== PF3D7_0508900 (Uncharacterized protein), Plasmodium falciparum ==

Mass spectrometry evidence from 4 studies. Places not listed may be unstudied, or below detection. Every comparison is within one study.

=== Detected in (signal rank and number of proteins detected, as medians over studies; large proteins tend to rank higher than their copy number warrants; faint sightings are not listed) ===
- cultured cells (Plasmodium falciparum with Homo sapiens)  rank 1100 of 2500 (1 study)
- gametocytes  rank 1900 of 4300 (1 study)
- cultured cells  rank 2400 of 3900 (2 studies, 2300 to 2500)

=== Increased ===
- Plasmodium falciparum parasites in cultured human red blood cells, whole cell lysate | GID2 knockout vs wild type | 1.6x (n=5)

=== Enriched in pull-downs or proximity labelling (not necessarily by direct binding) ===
- streptavidin pull-downs from Plasmodium falciparum PfPhIL1-BirA-GFP blood-stage parasites vs streptavidin pull-downs from Plasmodium falciparum 3D7 blood-stage parasites | PhIL1-BirA-GFP with biotin vs wild-type 3D7 with biotin | 13x (n=2)
- streptavidin pull-downs from Plasmodium falciparum PfPhIL1-BirA-GFP blood-stage parasites, biotinylated peptide eluate vs streptavidin pull-downs from Plasmodium falciparum 3D7 blood-stage parasites, biotinylated peptide eluate | PhIL1-BirA-GFP with biotin vs wild-type 3D7 with biotin | 13x (n=2)